# Equus caballus LARS1 – leucine--tRNA ligase

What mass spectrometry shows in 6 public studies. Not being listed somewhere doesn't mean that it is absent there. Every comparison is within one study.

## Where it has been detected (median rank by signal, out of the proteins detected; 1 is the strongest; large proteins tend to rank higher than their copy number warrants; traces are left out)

myofibroblasts | #300 of 3200 (1 study)
articular cartilage | #1400 of 3000 (1 study)
deep digital flexor tendon | #1800 of 3900 (1 study)
left atrium | #1600 of 2800 (2 studies, 1100 to 2100)
endometrium | #1400 of 2000 (1 study)
common digital extensor tendon | #2000 of 3800 (1 study)
superficial digital flexor tendon | #2200 of 4600 (1 study)
right atrium | #2100 of 3000 (1 study)